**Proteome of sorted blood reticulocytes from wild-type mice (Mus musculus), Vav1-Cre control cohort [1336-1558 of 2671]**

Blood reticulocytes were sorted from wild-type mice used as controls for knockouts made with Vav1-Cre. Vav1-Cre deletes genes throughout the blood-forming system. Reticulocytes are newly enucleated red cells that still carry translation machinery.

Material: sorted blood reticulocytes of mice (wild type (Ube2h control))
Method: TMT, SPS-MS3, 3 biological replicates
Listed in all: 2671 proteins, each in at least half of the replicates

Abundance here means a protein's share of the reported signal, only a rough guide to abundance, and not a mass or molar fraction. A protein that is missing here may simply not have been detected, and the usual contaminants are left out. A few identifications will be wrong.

{"gene_name": "Eif6", "protein_id": "O55135", "protein_name": "Eukaryotic translation initiation factor 6", "share (%)": 0.016}
{"gene_name": "Atp6v1c1", "protein_id": "Q9Z1G3", "protein_name": "V-type proton ATPase subunit C 1", "share (%)": 0.016}
{"gene_name": "Ankrd13a", "protein_id": "Q80UP5", "protein_name": "Ankyrin repeat domain-containing protein 13A", "share (%)": 0.016}
{"gene_name": "Ccdc25", "protein_id": "Q78PG9", "protein_name": "Coiled-coil domain-containing protein 25", "share (%)": 0.016}
{"gene_name": "Ptpn7", "protein_id": "Q8BUM3", "protein_name": "Tyrosine-protein phosphatase non-receptor type 7", "share (%)": 0.016}
{"gene_name": "Umps", "protein_id": "P13439", "protein_name": "Uridine 5'-monophosphate synthase", "share (%)": 0.016}
{"gene_name": "Psme2", "protein_id": "P97372", "protein_name": "Proteasome activator complex subunit 2", "share (%)": 0.016}
{"gene_name": "Hnrnpa3", "protein_id": "Q8BG05", "protein_name": "Heterogeneous nuclear ribonucleoprotein A3", "share (%)": 0.016}
{"gene_name": "Vps11", "protein_id": "Q91W86", "protein_name": "Vacuolar protein sorting-associated protein 11 homolog", "share (%)": 0.016}
{"gene_name": "Haus3", "protein_id": "Q8QZX2", "protein_name": "HAUS augmin-like complex subunit 3", "share (%)": 0.016}
{"gene_name": "Pi4k2b", "protein_id": "Q8CBQ5", "protein_name": "Phosphatidylinositol 4-kinase type 2-beta", "share (%)": 0.016}
{"gene_name": "Stat1", "protein_id": "A0A087WSP5", "protein_name": "Signal transducer and activator of transcription", "share (%)": 0.016}
{"gene_name": "Nudt12", "protein_id": "Q9DCN1", "protein_name": "NAD-capped RNA hydrolase NUDT12", "share (%)": 0.016}
{"gene_name": "Ddx19a", "protein_id": "Q61655", "protein_name": "ATP-dependent RNA helicase DDX19A", "share (%)": 0.016}
{"gene_name": "Hnrnpa0", "protein_id": "Q9CX86", "protein_name": "Heterogeneous nuclear ribonucleoprotein A0", "share (%)": 0.016}
{"gene_name": "Znfx1", "protein_id": "Q8R151", "protein_name": "NFX1-type zinc finger-containing protein 1", "share (%)": 0.016}
{"gene_name": "Ca13", "protein_id": "Q9D6N1", "protein_name": "Carbonic anhydrase 13", "share (%)": 0.016}
{"gene_name": "Agfg2", "protein_id": "Q3U2K8", "protein_name": "Arf-GAP domain and FG repeat-containing protein 2", "share (%)": 0.016}
{"gene_name": "Ctsb", "protein_id": "P10605", "protein_name": "Cathepsin B", "share (%)": 0.016}
{"gene_name": "Carnmt1", "protein_id": "Q80UY1", "protein_name": "Carnosine N-methyltransferase", "share (%)": 0.016}
{"gene_name": "Ndufb5", "protein_id": "Q9CQH3", "protein_name": "NADH dehydrogenase [ubiquinone] 1 beta subcomplex subunit 5, mitochondrial", "share (%)": 0.016}
{"gene_name": "Akr1c13", "protein_id": "Q8VC28", "protein_name": "Aldo-keto reductase family 1 member C13", "share (%)": 0.016}
{"gene_name": "Wasf2", "protein_id": "Q8BH43", "protein_name": "Actin-binding protein WASF2", "share (%)": 0.016}
{"gene_name": "Gga3", "protein_id": "Q8BMI3", "protein_name": "ADP-ribosylation factor-binding protein GGA3", "share (%)": 0.016}
{"gene_name": "Ube2v2", "protein_id": "Q9D2M8", "protein_name": "Ubiquitin-conjugating enzyme E2 variant 2", "share (%)": 0.016}
{"gene_name": "Zfand2b", "protein_id": "Q91X58", "protein_name": "AN1-type zinc finger protein 2B", "share (%)": 0.016}
{"gene_name": "Cnot9", "protein_id": "Q9JKY0", "protein_name": "CCR4-NOT transcription complex subunit 9", "share (%)": 0.016}
{"gene_name": "Lztfl1", "protein_id": "Q9JHQ5", "protein_name": "Leucine zipper transcription factor-like protein 1", "share (%)": 0.016}
{"gene_name": "Abcc4", "protein_id": "E9Q236", "protein_name": "ATP-binding cassette sub-family C member 4", "share (%)": 0.016}
{"gene_name": "Ostf1", "protein_id": "Q62422", "protein_name": "Osteoclast-stimulating factor 1", "share (%)": 0.016}
{"gene_name": "Acad9", "protein_id": "Q8JZN5", "protein_name": "Complex I assembly factor ACAD9, mitochondrial", "share (%)": 0.016}
{"gene_name": "Mycbp2", "protein_id": "Q7TPH6", "protein_name": "E3 ubiquitin-protein ligase MYCBP2", "share (%)": 0.016}
{"gene_name": "Arhgap23", "protein_id": "B1AQY2", "protein_name": "Rho GTPase-activating protein 23", "share (%)": 0.016}
{"gene_name": "Scamp3", "protein_id": "O35609", "protein_name": "Secretory carrier-associated membrane protein 3", "share (%)": 0.016}
{"gene_name": "Pcbd2", "protein_id": "Q9CZL5", "protein_name": "Pterin-4-alpha-carbinolamine dehydratase 2", "share (%)": 0.016}
{"gene_name": "Flnc", "protein_id": "Q8VHX6", "protein_name": "Filamin-C", "share (%)": 0.016}
{"gene_name": "Lgals9", "protein_id": "G3X9T7", "protein_name": "Galectin-9", "share (%)": 0.016}
{"gene_name": "Klc1", "protein_id": "A0A5F8MPZ2", "protein_name": "Kinesin light chain", "share (%)": 0.016}
{"gene_name": "Lypla1", "protein_id": "P97823", "protein_name": "Acyl-protein thioesterase 1", "share (%)": 0.016}
{"gene_name": "Endod1", "protein_id": "Q8C522", "protein_name": "Endonuclease domain-containing 1 protein", "share (%)": 0.016}
{"gene_name": "Hnrnpa1", "protein_id": "Q5EBP8", "protein_name": "Helix-destabilizing protein", "share (%)": 0.016}
{"gene_name": "Ubp1", "protein_id": "Q811S7", "protein_name": "Upstream-binding protein 1", "share (%)": 0.016}
{"gene_name": "Cpne1", "protein_id": "Q8C166", "protein_name": "Copine-1", "share (%)": 0.016}
{"gene_name": "Wdr7", "protein_id": "Q920I9", "protein_name": "WD repeat-containing protein 7", "share (%)": 0.016}
{"gene_name": "Dennd4c", "protein_id": "A6H8H2", "protein_name": "DENN domain-containing protein 4C", "share (%)": 0.016}
{"gene_name": "Dhx9", "protein_id": "E9QNN1", "protein_name": "DEAH box protein 9", "share (%)": 0.016}
{"gene_name": "Rps27a", "protein_id": "P62983", "protein_name": "Ubiquitin-ribosomal protein eS31 fusion protein", "share (%)": 0.015}
{"gene_name": "Tom1l1", "protein_id": "Q923U0", "protein_name": "TOM1-like protein 1", "share (%)": 0.015}
{"gene_name": "Pdlim5", "protein_id": "Q8CI51", "protein_name": "PDZ and LIM domain protein 5", "share (%)": 0.015}
{"gene_name": "Ranbp2", "protein_id": "Q9ERU9", "protein_name": "E3 SUMO-protein ligase RanBP2", "share (%)": 0.015}
{"gene_name": "Nmnat3", "protein_id": "Q99JR6", "protein_name": "Nicotinamide/nicotinic acid mononucleotide adenylyltransferase 3", "share (%)": 0.015}
{"gene_name": "Rpn1", "protein_id": "Q91YQ5", "protein_name": "Dolichyl-diphosphooligosaccharide--protein glycosyltransferase subunit 1", "share (%)": 0.015}
{"gene_name": "Ppp4r1", "protein_id": "E9QPR5", "protein_name": "Serine/threonine-protein phosphatase 4 regulatory subunit 1", "share (%)": 0.015}
{"gene_name": "Rab2a", "protein_id": "P53994", "protein_name": "Ras-related protein Rab-2A", "share (%)": 0.015}
{"gene_name": "Mesd", "protein_id": "Q9ERE7", "protein_name": "LRP chaperone MESD", "share (%)": 0.015}
{"gene_name": "Hsdl2", "protein_id": "Q2TPA8", "protein_name": "Hydroxysteroid dehydrogenase-like protein 2", "share (%)": 0.015}
{"gene_name": "Rpn2", "protein_id": "Q9DBG6", "protein_name": "Dolichyl-diphosphooligosaccharide--protein glycosyltransferase subunit 2", "share (%)": 0.015}
{"gene_name": "Afg2a", "protein_id": "Q3UMC0", "protein_name": "ATPase family gene 2 protein homolog A", "share (%)": 0.015}
{"gene_name": "Ubqln2", "protein_id": "Q9QZM0", "protein_name": "Ubiquilin-2", "share (%)": 0.015}
{"gene_name": "Stk3", "protein_id": "Q9JI10", "protein_name": "Serine/threonine-protein kinase 3", "share (%)": 0.015}
{"gene_name": "Ada", "protein_id": "P03958", "protein_name": "Adenosine deaminase", "share (%)": 0.015}
{"gene_name": "Cip2a", "protein_id": "Q8BWY9", "protein_name": "Protein CIP2A", "share (%)": 0.015}
{"gene_name": "Haus1", "protein_id": "A0A494BB26", "protein_name": "HAUS augmin-like complex subunit 1", "share (%)": 0.015}
{"gene_name": "Pdcd10", "protein_id": "Q8VE70", "protein_name": "Programmed cell death protein 10", "share (%)": 0.015}
{"gene_name": "Vps33a", "protein_id": "Q9D2N9", "protein_name": "Vacuolar protein sorting-associated protein 33A", "share (%)": 0.015}
{"gene_name": "Cd55", "protein_id": "Q61475", "protein_name": "Complement decay-accelerating factor, GPI-anchored", "share (%)": 0.015}
{"gene_name": "Fam136a", "protein_id": "Q9CR98", "protein_name": "Protein FAM136A", "share (%)": 0.015}
{"gene_name": "Calcoco1", "protein_id": "Q8CGU1", "protein_name": "Calcium-binding and coiled-coil domain-containing protein 1", "share (%)": 0.015}
{"gene_name": "Srsf1", "protein_id": "H7BX95", "protein_name": "Serine/arginine-rich splicing factor 1", "share (%)": 0.015}
{"gene_name": "Eif2ak2", "protein_id": "Q03963", "protein_name": "Interferon-induced, double-stranded RNA-activated protein kinase", "share (%)": 0.015}
{"gene_name": "Ndufb10", "protein_id": "Q9DCS9", "protein_name": "NADH dehydrogenase [ubiquinone] 1 beta subcomplex subunit 10", "share (%)": 0.015}
{"gene_name": "Ptpn12", "protein_id": "P35831", "protein_name": "Tyrosine-protein phosphatase non-receptor type 12", "share (%)": 0.015}
{"gene_name": "Jmjd7", "protein_id": "P0C872", "protein_name": "Bifunctional peptidase and (3S)-lysyl hydroxylase Jmjd7", "share (%)": 0.015}
{"gene_name": "Unc13d", "protein_id": "B2RUP2", "protein_name": "Protein unc-13 homolog D", "share (%)": 0.015}
{"gene_name": "Dennd4a", "protein_id": "E9Q8V6", "protein_name": "DENN/MADD domain-containing 4A", "share (%)": 0.015}
{"gene_name": "Lcmt1", "protein_id": "A2RTH5", "protein_name": "Leucine carboxyl methyltransferase 1", "share (%)": 0.015}
{"gene_name": "Naca", "protein_id": "P70670", "protein_name": "Nascent polypeptide-associated complex subunit alpha, muscle-specific form", "share (%)": 0.015}
{"gene_name": "Htra2", "protein_id": "Q9JIY5", "protein_name": "Serine protease HTRA2, mitochondrial", "share (%)": 0.015}
{"gene_name": "Sh3bgrl", "protein_id": "Q9JJU8", "protein_name": "Adapter Sh3bgrl", "share (%)": 0.015}
{"gene_name": "Manf", "protein_id": "Q9CXI5", "protein_name": "Mesencephalic astrocyte-derived neurotrophic factor", "share (%)": 0.015}
{"gene_name": "Ufm1", "protein_id": "P61961", "protein_name": "Ubiquitin-fold modifier 1", "share (%)": 0.015}
{"gene_name": "Slc25a5", "protein_id": "P51881", "protein_name": "ADP/ATP translocase 2", "share (%)": 0.015}
{"gene_name": "Nudt5", "protein_id": "Q9JKX6", "protein_name": "ADP-sugar pyrophosphatase", "share (%)": 0.015}
{"gene_name": "Chac2", "protein_id": "Q9CQG1", "protein_name": "Putative glutathione-specific gamma-glutamylcyclotransferase 2", "share (%)": 0.015}
{"gene_name": "Ndufa6", "protein_id": "Q9CQZ5", "protein_name": "NADH dehydrogenase [ubiquinone] 1 alpha subcomplex subunit 6", "share (%)": 0.015}
{"gene_name": "Ciao1", "protein_id": "Q99KN2", "protein_name": "Probable cytosolic iron-sulfur protein assembly protein CIAO1", "share (%)": 0.015}
{"gene_name": "Ranbp1", "protein_id": "P34022", "protein_name": "Ran-specific GTPase-activating protein", "share (%)": 0.015}
{"gene_name": "Hypk", "protein_id": "Q9CR41", "protein_name": "Huntingtin-interacting protein K", "share (%)": 0.015}
{"gene_name": "Elp2", "protein_id": "Q91WG4", "protein_name": "Elongator complex protein 2", "share (%)": 0.015}
{"gene_name": "Irgm1", "protein_id": "Q60766", "protein_name": "Immunity-related GTPase family M protein 1", "share (%)": 0.015}
{"gene_name": "Mtx2", "protein_id": "O88441", "protein_name": "Metaxin-2", "share (%)": 0.015}
{"gene_name": "Q91WE4", "protein_id": "Q91WE4", "protein_name": "UPF0729 protein C18orf32 homolog", "share (%)": 0.015}
{"gene_name": "Aip", "protein_id": "O08915", "protein_name": "AH receptor-interacting protein", "share (%)": 0.015}
{"gene_name": "Cyb5r1", "protein_id": "Q9DB73", "protein_name": "NADH-cytochrome b5 reductase 1", "share (%)": 0.015}
{"gene_name": "Csl", "protein_id": "Q80X68", "protein_name": "Citrate synthase", "share (%)": 0.015}
{"gene_name": "Prps2", "protein_id": "Q9CS42", "protein_name": "Ribose-phosphate pyrophosphokinase 2", "share (%)": 0.015}
{"gene_name": "Atp6ap1", "protein_id": "Q9R1Q9", "protein_name": "V-type proton ATPase subunit S1", "share (%)": 0.015}
{"gene_name": "Glrx5", "protein_id": "Q80Y14", "protein_name": "Glutaredoxin-related protein 5, mitochondrial", "share (%)": 0.015}
{"gene_name": "Map2k4", "protein_id": "P47809", "protein_name": "Dual specificity mitogen-activated protein kinase kinase 4", "share (%)": 0.015}
{"gene_name": "Eci1", "protein_id": "P42125", "protein_name": "Enoyl-CoA delta isomerase 1, mitochondrial", "share (%)": 0.014}
{"gene_name": "Vps18", "protein_id": "Q8R307", "protein_name": "Vacuolar protein sorting-associated protein 18 homolog", "share (%)": 0.014}
{"gene_name": "Gmppb", "protein_id": "Q8BTZ7", "protein_name": "Mannose-1-phosphate guanylyltransferase catalytic subunit beta", "share (%)": 0.014}
{"gene_name": "Nit1", "protein_id": "Q8VDK1", "protein_name": "Deaminated glutathione amidase", "share (%)": 0.014}
{"gene_name": "Cdc34", "protein_id": "Q8CFI2", "protein_name": "Ubiquitin-conjugating enzyme E2 R1", "share (%)": 0.014}
{"gene_name": "Ap1s1", "protein_id": "P61967", "protein_name": "AP-1 complex subunit sigma-1A", "share (%)": 0.014}
{"gene_name": "Pex19", "protein_id": "Q8VCI5", "protein_name": "Peroxisomal biogenesis factor 19", "share (%)": 0.014}
{"gene_name": "Ap2s1", "protein_id": "P62743", "protein_name": "AP-2 complex subunit sigma", "share (%)": 0.014}
{"gene_name": "Exoc4", "protein_id": "O35382", "protein_name": "Exocyst complex component 4", "share (%)": 0.014}
{"gene_name": "Cops5", "protein_id": "O35864", "protein_name": "COP9 signalosome complex subunit 5", "share (%)": 0.014}
{"gene_name": "Eloc", "protein_id": "A0A087WNT1", "protein_name": "Elongin-C", "share (%)": 0.014}
{"gene_name": "Auh", "protein_id": "A0A0R4J023", "protein_name": "Methylglutaconyl-CoA hydratase, mitochondrial", "share (%)": 0.014}
{"gene_name": "Fubp1", "protein_id": "Q3UUU2", "protein_name": "Far upstream element-binding protein 1", "share (%)": 0.014}
{"gene_name": "Ttf2", "protein_id": "Q5NC05", "protein_name": "Transcription termination factor 2", "share (%)": 0.014}
{"gene_name": "Chmp3", "protein_id": "Q9CQ10", "protein_name": "Charged multivesicular body protein 3", "share (%)": 0.014}
{"gene_name": "Ube2i", "protein_id": "P63280", "protein_name": "SUMO-conjugating enzyme UBC9", "share (%)": 0.014}
{"gene_name": "Wdr12", "protein_id": "Q9JJA4", "protein_name": "Ribosome biogenesis protein WDR12", "share (%)": 0.014}
{"gene_name": "Lamtor1", "protein_id": "Q9CQ22", "protein_name": "Ragulator complex protein LAMTOR1", "share (%)": 0.014}
{"gene_name": "Ube2c", "protein_id": "Q9D1C1", "protein_name": "Ubiquitin-conjugating enzyme E2 C", "share (%)": 0.014}
{"gene_name": "Marchf3", "protein_id": "F8WJC4", "protein_name": "E3 ubiquitin-protein ligase MARCHF3", "share (%)": 0.014}
{"gene_name": "Pbdc1", "protein_id": "Q9D0B6", "protein_name": "Protein PBDC1", "share (%)": 0.014}
{"gene_name": "Rab6a", "protein_id": "P35279", "protein_name": "Ras-related protein Rab-6A", "share (%)": 0.014}
{"gene_name": "Mif", "protein_id": "P34884", "protein_name": "Macrophage migration inhibitory factor", "share (%)": 0.014}
{"gene_name": "Hcls1", "protein_id": "P49710", "protein_name": "Hematopoietic lineage cell-specific protein", "share (%)": 0.014}
{"gene_name": "Txndc9", "protein_id": "Q9CQ79", "protein_name": "Thioredoxin domain-containing protein 9", "share (%)": 0.014}
{"gene_name": "Ndufs5", "protein_id": "Q99LY9", "protein_name": "NADH dehydrogenase [ubiquinone] iron-sulfur protein 5", "share (%)": 0.014}
{"gene_name": "Ctbp1", "protein_id": "O88712", "protein_name": "C-terminal-binding protein 1", "share (%)": 0.014}
{"gene_name": "Wdr6", "protein_id": "Q99ME2", "protein_name": "tRNA (34-2'-O)-methyltransferase regulator WDR6", "share (%)": 0.014}
{"gene_name": "Nln", "protein_id": "Q91YP2", "protein_name": "Neurolysin, mitochondrial", "share (%)": 0.014}
{"gene_name": "Serinc1", "protein_id": "Q9QZI8", "protein_name": "Serine incorporator 1", "share (%)": 0.014}
{"gene_name": "Kpna4", "protein_id": "A0A0B4J1E7", "protein_name": "Importin subunit alpha-3", "share (%)": 0.014}
{"gene_name": "Hdhd2", "protein_id": "Q3UGR5", "protein_name": "Haloacid dehalogenase-like hydrolase domain-containing protein 2", "share (%)": 0.014}
{"gene_name": "Myo18a", "protein_id": "E9QAX2", "protein_name": "Unconventional myosin-XVIIIa", "share (%)": 0.014}
{"gene_name": "Ppp6r2", "protein_id": "A0A5F8MQ25", "protein_name": "Serine/threonine-protein phosphatase 6 regulatory subunit 2", "share (%)": 0.014}
{"gene_name": "Anapc1", "protein_id": "P53995", "protein_name": "Anaphase-promoting complex subunit 1", "share (%)": 0.014}
{"gene_name": "Pygb", "protein_id": "Q8CI94", "protein_name": "Glycogen phosphorylase, brain form", "share (%)": 0.014}
{"gene_name": "Ppme1", "protein_id": "Q8BVQ5", "protein_name": "Protein phosphatase methylesterase 1", "share (%)": 0.014}
{"gene_name": "Rpl22", "protein_id": "P67984", "protein_name": "Large ribosomal subunit protein eL22", "share (%)": 0.014}
{"gene_name": "Exoc5", "protein_id": "Q3TPX4", "protein_name": "Exocyst complex component 5", "share (%)": 0.014}
{"gene_name": "P10404", "protein_id": "P10404", "protein_name": "MLV-related proviral Env polyprotein", "share (%)": 0.014}
{"gene_name": "Brox", "protein_id": "Q8K2Q7", "protein_name": "BRO1 domain-containing protein BROX", "share (%)": 0.014}
{"gene_name": "Mrpl12", "protein_id": "Q9DB15", "protein_name": "Large ribosomal subunit protein bL12m", "share (%)": 0.014}
{"gene_name": "Vamp2", "protein_id": "B0QZN5", "protein_name": "Synaptobrevin-2", "share (%)": 0.014}
{"gene_name": "Cd82", "protein_id": "P40237", "protein_name": "CD82 antigen", "share (%)": 0.014}
{"gene_name": "Rp2", "protein_id": "Q9EPK2", "protein_name": "Protein XRP2", "share (%)": 0.014}
{"gene_name": "Otub2", "protein_id": "D3Z0Y8", "protein_name": "Ubiquitinyl hydrolase 1", "share (%)": 0.013}
{"gene_name": "Ehd4", "protein_id": "Q9EQP2", "protein_name": "EH domain-containing protein 4", "share (%)": 0.013}
{"gene_name": "Ric8a", "protein_id": "Q3TIR3", "protein_name": "Chaperone Ric-8A", "share (%)": 0.013}
{"gene_name": "Rab21", "protein_id": "P35282", "protein_name": "Ras-related protein Rab-21", "share (%)": 0.013}
{"gene_name": "Pafah1b2", "protein_id": "Q61206", "protein_name": "Platelet-activating factor acetylhydrolase IB subunit alpha2", "share (%)": 0.013}
{"gene_name": "Atp6v0d1", "protein_id": "P51863", "protein_name": "V-type proton ATPase subunit d 1", "share (%)": 0.013}
{"gene_name": "Cnot10", "protein_id": "Q8BH15", "protein_name": "CCR4-NOT transcription complex subunit 10", "share (%)": 0.013}
{"gene_name": "Pdia6", "protein_id": "Q3TML0", "protein_name": "Protein disulfide-isomerase A6", "share (%)": 0.013}
{"gene_name": "Aagab", "protein_id": "Q8R2R3", "protein_name": "Alpha- and gamma-adaptin-binding protein p34", "share (%)": 0.013}
{"gene_name": "Qtrt2", "protein_id": "A0A5F8MPN7", "protein_name": "Queuine tRNA-ribosyltransferase accessory subunit 2", "share (%)": 0.013}
{"gene_name": "Dnph1", "protein_id": "Q80VJ3", "protein_name": "5-hydroxymethyl-dUMP N-hydrolase", "share (%)": 0.013}
{"gene_name": "Ripk1", "protein_id": "Q60855", "protein_name": "Receptor-interacting serine/threonine-protein kinase 1", "share (%)": 0.013}
{"gene_name": "Sec24c", "protein_id": "G3X972", "protein_name": "Sec24-related gene family, member C (S. cerevisiae)", "share (%)": 0.013}
{"gene_name": "Taf15", "protein_id": "Q8BQ46", "protein_name": "TAF15 RNA polymerase II, TATA box binding protein (TBP)-associated factor", "share (%)": 0.013}
{"gene_name": "Fam50a", "protein_id": "Q9WV03", "protein_name": "Protein FAM50A", "share (%)": 0.013}
{"gene_name": "Pmpcb", "protein_id": "Q9CXT8", "protein_name": "Mitochondrial-processing peptidase subunit beta", "share (%)": 0.013}
{"gene_name": "Rpl36", "protein_id": "P47964", "protein_name": "Large ribosomal subunit protein eL36", "share (%)": 0.013}
{"gene_name": "Tnpo2", "protein_id": "E9PV58", "protein_name": "Transportin-2", "share (%)": 0.013}
{"gene_name": "Ttc1", "protein_id": "Q91Z38", "protein_name": "Tetratricopeptide repeat protein 1", "share (%)": 0.013}
{"gene_name": "Atp5pf", "protein_id": "P97450", "protein_name": "ATP synthase peripheral stalk subunit F6, mitochondrial", "share (%)": 0.013}
{"gene_name": "Nme3", "protein_id": "Q9WV85", "protein_name": "Nucleoside diphosphate kinase 3", "share (%)": 0.013}
{"gene_name": "Gnl1", "protein_id": "P36916", "protein_name": "Guanine nucleotide-binding protein-like 1", "share (%)": 0.013}
{"gene_name": "Clasp2", "protein_id": "F7DCH5", "protein_name": "CLIP-associating protein 2", "share (%)": 0.013}
{"gene_name": "Rab18", "protein_id": "A0A3Q4EI12", "protein_name": "Ras-related protein Rab-18", "share (%)": 0.013}
{"gene_name": "Ptpn23", "protein_id": "Q6PB44", "protein_name": "Tyrosine-protein phosphatase non-receptor type 23", "share (%)": 0.013}
{"gene_name": "Echs1", "protein_id": "Q8BH95", "protein_name": "Enoyl-CoA hydratase, mitochondrial", "share (%)": 0.013}
{"gene_name": "Ufc1", "protein_id": "Q9CR09", "protein_name": "Ubiquitin-fold modifier-conjugating enzyme 1", "share (%)": 0.013}
{"gene_name": "Gsk3b", "protein_id": "E9QAQ5", "protein_name": "Glycogen synthase kinase-3 beta", "share (%)": 0.013}
{"gene_name": "Pmpca", "protein_id": "Q9DC61", "protein_name": "Mitochondrial-processing peptidase subunit alpha", "share (%)": 0.013}
{"gene_name": "Ndufa7", "protein_id": "Q9Z1P6", "protein_name": "NADH dehydrogenase [ubiquinone] 1 alpha subcomplex subunit 7", "share (%)": 0.013}
{"gene_name": "Scyl2", "protein_id": "Q8CFE4", "protein_name": "SCY1-like protein 2", "share (%)": 0.013}
{"gene_name": "Pip4k2b", "protein_id": "Q80XI4", "protein_name": "Phosphatidylinositol 5-phosphate 4-kinase type-2 beta", "share (%)": 0.013}
{"gene_name": "H3c14", "protein_id": "A0A1W2P768", "protein_name": "Histone H3.2", "share (%)": 0.013}
{"gene_name": "Map3k20", "protein_id": "Q9ESL4", "protein_name": "Mitogen-activated protein kinase kinase kinase 20", "share (%)": 0.013}
{"gene_name": "Ndufc2", "protein_id": "Q9CQ54", "protein_name": "NADH dehydrogenase [ubiquinone] 1 subunit C2", "share (%)": 0.013}
{"gene_name": "Czib", "protein_id": "Q8BHG2", "protein_name": "CXXC motif containing zinc binding protein", "share (%)": 0.013}
{"gene_name": "Cops7b", "protein_id": "Q8BV13", "protein_name": "COP9 signalosome complex subunit 7b", "share (%)": 0.013}
{"gene_name": "Efl1", "protein_id": "Q8C0D5", "protein_name": "Elongation factor-like GTPase 1", "share (%)": 0.013}
{"gene_name": "Atp2a2", "protein_id": "O55143", "protein_name": "Sarcoplasmic/endoplasmic reticulum calcium ATPase 2", "share (%)": 0.013}
{"gene_name": "Dapk2", "protein_id": "Q8VDF3", "protein_name": "Death-associated protein kinase 2", "share (%)": 0.013}
{"gene_name": "Rab12", "protein_id": "A2CG35", "protein_name": "Ras-related protein Rab-12", "share (%)": 0.013}
{"gene_name": "Rab5a", "protein_id": "Q9CQD1", "protein_name": "Ras-related protein Rab-5A", "share (%)": 0.013}
{"gene_name": "Csnk2a2", "protein_id": "O54833", "protein_name": "Casein kinase II subunit alpha'", "share (%)": 0.013}
{"gene_name": "Srsf6", "protein_id": "Q3TWW8", "protein_name": "Serine/arginine-rich splicing factor 6", "share (%)": 0.013}
{"gene_name": "Map3k7", "protein_id": "Q923A8", "protein_name": "Mitogen-activated protein kinase kinase kinase 7", "share (%)": 0.013}
{"gene_name": "Yme1l1", "protein_id": "O88967", "protein_name": "ATP-dependent zinc metalloprotease YME1L1", "share (%)": 0.013}
{"gene_name": "Enpp4", "protein_id": "Q8BTJ4", "protein_name": "Bis(5'-adenosyl)-triphosphatase enpp4", "share (%)": 0.013}
{"gene_name": "Ube2j1", "protein_id": "Q9JJZ4", "protein_name": "Ubiquitin-conjugating enzyme E2 J1", "share (%)": 0.013}
{"gene_name": "Tyms", "protein_id": "P07607", "protein_name": "Thymidylate synthase", "share (%)": 0.013}
{"gene_name": "Sirt2", "protein_id": "Q8VDQ8", "protein_name": "NAD-dependent protein deacetylase sirtuin-2", "share (%)": 0.013}
{"gene_name": "Rap1a", "protein_id": "P62835", "protein_name": "Ras-related protein Rap-1A", "share (%)": 0.013}
{"gene_name": "Bid", "protein_id": "P70444", "protein_name": "BH3-interacting domain death agonist", "share (%)": 0.013}
{"gene_name": "Ndufa13", "protein_id": "Q9ERS2", "protein_name": "NADH dehydrogenase [ubiquinone] 1 alpha subcomplex subunit 13", "share (%)": 0.013}
{"gene_name": "Fam114a2", "protein_id": "Q8VE88", "protein_name": "Protein FAM114A2", "share (%)": 0.013}
{"gene_name": "Gins1", "protein_id": "Q9CZ15", "protein_name": "DNA replication complex GINS protein PSF1", "share (%)": 0.013}
{"gene_name": "Inpp5k", "protein_id": "Q8C5L6", "protein_name": "Inositol polyphosphate 5-phosphatase K", "share (%)": 0.013}
{"gene_name": "Ndufa5", "protein_id": "Q9CPP6", "protein_name": "NADH dehydrogenase [ubiquinone] 1 alpha subcomplex subunit 5", "share (%)": 0.013}
{"gene_name": "Osbpl11", "protein_id": "G5E8A0", "protein_name": "Oxysterol-binding protein", "share (%)": 0.012}
{"gene_name": "Guk1", "protein_id": "E9Q7K1", "protein_name": "Guanylate kinase", "share (%)": 0.012}
{"gene_name": "Crlf3", "protein_id": "Q9Z2L7", "protein_name": "Cytokine receptor-like factor 3", "share (%)": 0.012}
{"gene_name": "Fahd1", "protein_id": "Q8R0F8", "protein_name": "Oxaloacetate tautomerase FAHD1, mitochondrial", "share (%)": 0.012}
{"gene_name": "Ankrd17", "protein_id": "Q99NH0", "protein_name": "Ankyrin repeat domain-containing protein 17", "share (%)": 0.012}
{"gene_name": "Clasp1", "protein_id": "A0A087WQ31", "protein_name": "CLIP-associating protein 1", "share (%)": 0.012}
{"gene_name": "Dctn2", "protein_id": "Q99KJ8", "protein_name": "Dynactin subunit 2", "share (%)": 0.012}
{"gene_name": "Erp29", "protein_id": "P57759", "protein_name": "Endoplasmic reticulum resident protein 29", "share (%)": 0.012}
{"gene_name": "Mien1", "protein_id": "Q9CQ86", "protein_name": "Migration and invasion enhancer 1", "share (%)": 0.012}
{"gene_name": "Atg3", "protein_id": "Q9CPX6", "protein_name": "Ubiquitin-like-conjugating enzyme ATG3", "share (%)": 0.012}
{"gene_name": "Agfg1", "protein_id": "A0A087WR52", "protein_name": "Arf-GAP domain and FG repeat-containing protein 1", "share (%)": 0.012}
{"gene_name": "Prkar1a", "protein_id": "Q9DBC7", "protein_name": "cAMP-dependent protein kinase type I-alpha regulatory subunit", "share (%)": 0.012}
{"gene_name": "Lpcat1", "protein_id": "Q3TFD2", "protein_name": "Lysophosphatidylcholine acyltransferase 1", "share (%)": 0.012}
{"gene_name": "Mpp7", "protein_id": "G5E8S8", "protein_name": "MAGUK p55 subfamily member 7", "share (%)": 0.012}
{"gene_name": "Ndufaf2", "protein_id": "Q59J78", "protein_name": "NADH dehydrogenase [ubiquinone] 1 alpha subcomplex assembly factor 2", "share (%)": 0.012}
{"gene_name": "Dcaf7", "protein_id": "P61963", "protein_name": "DDB1- and CUL4-associated factor 7", "share (%)": 0.012}
{"gene_name": "Sox6", "protein_id": "A0A0U1RNW8", "protein_name": "Transcription factor SOX-6", "share (%)": 0.012}
{"gene_name": "Ykt6", "protein_id": "Q9CQW1", "protein_name": "Synaptobrevin homolog YKT6", "share (%)": 0.012}
{"gene_name": "Rnasel", "protein_id": "Q05921", "protein_name": "2-5A-dependent ribonuclease", "share (%)": 0.012}
{"gene_name": "Dyrk1a", "protein_id": "F6U6X3", "protein_name": "Dual-specificity kinase", "share (%)": 0.012}
{"gene_name": "Tsc22d4", "protein_id": "Q9EQN3", "protein_name": "TSC22 domain family protein 4", "share (%)": 0.012}
{"gene_name": "Psmg2", "protein_id": "Q9EST4", "protein_name": "Proteasome assembly chaperone 2", "share (%)": 0.012}